## Chlorocebus sabaeus ERMP1 (Endoplasmic reticulum metallopeptidase 1)

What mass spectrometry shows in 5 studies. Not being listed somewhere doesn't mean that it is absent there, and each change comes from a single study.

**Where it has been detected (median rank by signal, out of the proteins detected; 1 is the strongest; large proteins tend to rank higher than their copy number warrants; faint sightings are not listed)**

• COS-7 cells	no. 1600 of 7900 (1 study)
• Vero E6 cells	no. 1900 of 5100 (2 studies, 1100 to 2800)
• Vero E6 cells (Chlorocebus sabaeus with Severe acute respiratory syndrome coronavirus 2)	no. 1800 of 4400 (3 studies, 1500 to 2500)

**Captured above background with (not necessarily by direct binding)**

• anti-GFP pull-downs from transfected COS7 cells | GFP-Rac1 Q61L pull-down vs GFP alone | quantified only in Rac1 Q61L (n=3)